== cmoB tRNA U34 carboxymethyltransferase in Pseudomonas aeruginosa [Q9I5G4] ==

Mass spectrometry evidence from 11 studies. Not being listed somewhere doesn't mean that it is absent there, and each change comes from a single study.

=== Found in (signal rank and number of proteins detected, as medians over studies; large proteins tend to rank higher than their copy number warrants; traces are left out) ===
* cultured cells (Pseudomonas aeruginosa with Pseudomonas phage WCHPA-P1)  rank 1700 of 3400 (1 study)
* cultured cells  rank 1900 of 3300 (9 studies, middle half 1700 to 2300)
* cultured cells (Pseudomonas aeruginosa with Pseudomonas phage phiKZ)  rank 2000 of 3300 (1 study)

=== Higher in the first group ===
* Pseudomonas aeruginosa UCBPP-PA14 cells in MOPS minimal medium | nutrient-replete growth vs 48 h nitrogen starvation | 4.2x (n=4)

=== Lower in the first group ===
* Pseudomonas aeruginosa clinical isolate LESB58 grown in cation-adjusted Mueller-Hinton broth | hydrogen peroxide (2 h) vs untreated 2 h control | 2.4x (n=4)
* Pseudomonas aeruginosa PA14 liquid cultures | 6 h vs 1 h of growth | 1.6x (n=4)
* Pseudomonas aeruginosa PA14 liquid cultures | 10 h vs 1 h of growth | 1.5x (n=4)